Title: setd6 – N-lysine methyltransferase setd6 in Danio rerio

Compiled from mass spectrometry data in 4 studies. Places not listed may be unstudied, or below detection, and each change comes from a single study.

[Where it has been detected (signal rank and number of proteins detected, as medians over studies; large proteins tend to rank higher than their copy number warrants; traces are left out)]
PAC2 cells; no. 2100 of 6400 (1 study)
liver; no. 2400 of 5200 (1 study)
sperm; no. 2500 of 4700 (1 study)
embryo; no. 2400 of 3800 (1 study)

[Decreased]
zebrafish PAC2 embryonic cell line cultured cells; day 28 (late stationary phase) vs day 4 (early exponential phase): 2.6-fold (n=3)
zebrafish PAC2 embryonic cell line cultured cells; day 18 (early stationary phase) vs day 7 (mid-exponential phase): 2.3-fold (n=3)